# Rv2466c – Thioredoxin-like reductase Rv2466c, Mycobacterium tuberculosis

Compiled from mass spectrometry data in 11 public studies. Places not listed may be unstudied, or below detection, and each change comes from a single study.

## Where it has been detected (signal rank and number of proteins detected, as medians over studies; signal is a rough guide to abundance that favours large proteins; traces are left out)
cultured cells; #610 of 2000 (11 studies, middle half 570 to 770)

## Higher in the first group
corramycin (0.125x MIC, 5 d) vs DMSO [Mycobacterium tuberculosis H37Ra cells grown in 7H9 medium with OADC]: 2× (n=4)
acid stress pH 4.5 vs pH 6.5 [cell lysate of Mycobacterium tuberculosis clinical isolate S169 cultures]: 1.7× (n=3)